Title: Proteins co-immunoprecipitated with SPOCD1 from wild-type E16.5 mouse foetal testes

SPOCD1 is a nuclear piRNA pathway factor that is recruited to young LINE1 retrotransposon loci in male foetal germ cells (gonocytes). There it helps the piRNA-guided PIWI protein MIWI2 direct de novo DNA methylation of these loci. Here SPOCD1 was immunoprecipitated with an anti-SPOCD1 serum from pooled E16.5 mouse foetal testes, when this methylation is under way, and compared with a control rabbit serum pull-down.

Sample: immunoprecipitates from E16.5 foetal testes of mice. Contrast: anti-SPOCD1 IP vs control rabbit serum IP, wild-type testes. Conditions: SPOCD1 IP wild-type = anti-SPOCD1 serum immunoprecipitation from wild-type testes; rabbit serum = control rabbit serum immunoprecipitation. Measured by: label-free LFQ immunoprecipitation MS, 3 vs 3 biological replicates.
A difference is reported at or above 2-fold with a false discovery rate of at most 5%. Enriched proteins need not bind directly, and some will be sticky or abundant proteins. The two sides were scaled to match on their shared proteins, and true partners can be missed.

Of 626 proteins compared, 12 were enriched.

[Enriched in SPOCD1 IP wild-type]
  Pabpn1 — 11x, 3/3 agree

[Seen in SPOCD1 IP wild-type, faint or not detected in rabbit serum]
  Spin1 — 3/3 replicates
  Spocd1 — 3/3 replicates
  Ide — 3/3 replicates
  Kctd12 — 3/3 replicates
  Strn — 3/3 replicates
  Uba5 — 3/3 replicates
  Tpr — 3/3 replicates
  Mat2b — 3/3 replicates
  Gm52993 — 3/3 replicates
  Prdx3 — 3/3 replicates
  Kank4 — 3/3 replicates

The nuclear pore basket protein TPR, SPIN1 and the C19ORF84 homologue are detected only with the anti-SPOCD1 serum, matching the known SPOCD1 complex and its TPR interaction. PABPN1 is also enriched, at 10.6-fold over the control serum. Whole foetal testis includes somatic cells as well as gonocytes, but SPOCD1 is germ-cell specific.